**Plasmodium falciparum PF3D7_1369000, Glycosylphosphatidylinositol anchor attachment 1 protein, putative**

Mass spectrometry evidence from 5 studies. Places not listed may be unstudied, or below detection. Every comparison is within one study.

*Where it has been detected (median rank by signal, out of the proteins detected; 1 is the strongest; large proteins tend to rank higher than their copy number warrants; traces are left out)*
- gametocytes; no. 1000 of 4300 (1 study)
- cultured cells; no. 1700 of 3800 (2 studies, 1500 to 2000)
- stage V gametocytes; no. 1400 of 2300 (1 study)
- asexual blood stage (Plasmodium falciparum with Homo sapiens); no. 3300 of 5900 (1 study)

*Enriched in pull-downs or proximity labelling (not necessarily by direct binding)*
- rapalog-induced miniTurbo recruitment to PfVAP vs no rapalog, in streptavidin pull-downs from Plasmodium falciparum 3D7 blood-stage parasites expressing 2xFKBP-PfVAP and FRB-miniTurbo: 2.3x (n=3)